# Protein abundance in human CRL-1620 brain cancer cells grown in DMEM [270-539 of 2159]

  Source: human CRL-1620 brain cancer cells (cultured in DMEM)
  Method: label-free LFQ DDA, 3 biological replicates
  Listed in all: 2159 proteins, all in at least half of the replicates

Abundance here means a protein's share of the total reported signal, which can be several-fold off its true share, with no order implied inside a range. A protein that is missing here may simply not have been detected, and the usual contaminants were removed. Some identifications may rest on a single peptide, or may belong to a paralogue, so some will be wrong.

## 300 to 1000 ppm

  AARS
  ACADVL
  ACTL6A
  ACTR1A
  ACTR3
  AKAP12
  AKR1A1
  AKT2
  ALCAM
  ANP32E
  ANXA3
  AP2B1
  APRT
  ARHGAP1
  ASNA1
  ATIC
  ATP2A2
  ATP6V1A
  BANF1
  BLMH
  BLVRB
  CALD1
  CAND1
  CAP1
  CAPNS1
  CARHSP1
  CASK
  CAST
  CAT
  CBR1
  CBX1
  CCT3
  CCT4
  CCT5
  CCT7
  CCT8
  CDC42
  CDV3
  CHMP4B
  CLIC4
  CNN2
  CNN3
  CNPY2
  COPE
  CORO1C
  COTL1
  COX5A
  COX5B
  COX6B1
  CPA4
  CPNE1
  CREG1
  CTSD
  CTTN
  CYB5R3
  CYCS
  DCTN2
  DDB1
  DDX17
  DDX39B
  DEK
  DYNC1H1
  DYNLRB1
  EHD1
  EIF3A
  EIF3B
  EIF4G1
  ELAVL1
  ERH
  ERP29
  ERP44
  ESD
  FAM98B
  FKBP10
  FKBP2
  FKBP3
  G3BP1
  G6PD
  GAA
  GARS
  GDI1
  GLOD4
  GNAI2
  GNB2
  GNB2L1
  GNG12
  GNPDA1
  GNS
  H2AFX
  H2AFY
  HADHA
  HDGF
  HEBP2
  HEXB
  HIST1H3A
  HK1
  HLA-A
  HLA-B
  HLA-G
  HMGB2
  HNRNPA3
  HNRNPH3
  HNRNPR
  HSPH1
  HYOU1
  IDH1
  IKBIP
  ILF2
  ILF3
  IPO5
  KATNAL2
  KPNB1
  LONP1
  LSM5
  MAP1B
  MAPRE1
  MAT2A
  MATR3
  MIA3
  MT-CO2
  MYDGF
  NANS
  NNMT
  NSFL1C
  NUCB2
  NUDT5
  NUTF2
  PDAP1
  PDCD6IP
  PDIA4
  PDLIM1
  PFDN5
  PFN2
  PGD
  PGLS
  PLIN3
  PODXL
  PPIB
  PPME1
  PPP1CC
  PPP2CA
  PRDX5
  PSAT1
  PSMA1
  PSMA2
  PSMA6
  PSMB1
  PSMB2
  PSMB3
  PSMB4
  PSME1
  PSME2
  PTRF
  PVALB
  RAB11B
  RAB14
  RAB5C
  RAB7A
  RAP1B
  RBBP4
  RBMX
  RHOC
  RPL10A
  RPL11
  RPL22
  RPL23
  RPL30
  RPN1
  RPN2
  RPS12
  RPS14
  RPS16
  RPS17
  RPS19
  RPS2
  RPS20
  RPS26
  RPS28
  RPS3A
  RPS7
  RPS8
  S100A10
  S100A13
  SDHA
  SDPR
  SEC13
  SEPTIN11
  SEPTIN7
  SEPTIN9
  SF3B1
  SF3B3
  SFPQ
  SLC25A24
  SLC3A2
  SMS
  SORT1
  SPTBN1
  SQSTM1
  SRSF7
  SSR1
  SSR4
  STMN1
  SUB1
  SUMO1
  SURF4
  TCEB1
  THY1
  TLN1
  TMEM14C
  TMSB10
  TPD52L2
  TPM1
  TRA2B
  TRIM28
  TUBB4A
  TUBB6
  TUFM
  TXNDC17
  UQCRH
  UROD
  VPS35
  WARS
  WDR1
  XRCC5
  XRCC6
  YWHAH

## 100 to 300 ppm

  ANP32B
  ATP5D
  CAPZA1
  CLTA
  ECI1
  ENO2
  ESYT1
  FH
  GCSH
  GOT1
  GSS
  HNRNPA0
  HNRNPL
  HSBP1
  HSD17B10
  KHSRP
  KIF4B
  KPNA4
  LRPPRC
  ME1
  MME
  NEDD8
  NEIL1
  NIPSNAP3A
  NPEPPS
  OLA1
  PA2G4
  PRDX4
  PSMA3
  PSMC1
  PSMD1
  RHOA
  RPS18
  S100A16
  SCARB2
  SERBP1
  SFN
  SH3BGRL
  SNRPA
  SNRPD3
  STMN2
  TFG
  TSN
  ZYX